== VIT_17s0000g01730 (adenylate kinase), Vitis vinifera ==

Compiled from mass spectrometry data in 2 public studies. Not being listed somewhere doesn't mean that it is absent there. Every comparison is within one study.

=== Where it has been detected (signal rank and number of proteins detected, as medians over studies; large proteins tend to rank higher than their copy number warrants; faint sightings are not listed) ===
• berry skin (Vitis vinifera with Vitis labrusca); rank 140 of 820 (1 study)
• berry skin (Vitis vinifera with Vitis berlandieri with Vitis riparia); rank 260 of 1000 (1 study)
• berry skin; rank 290 of 1000 (1 study)
• berry mesocarp; rank 530 of 1400 (1 study)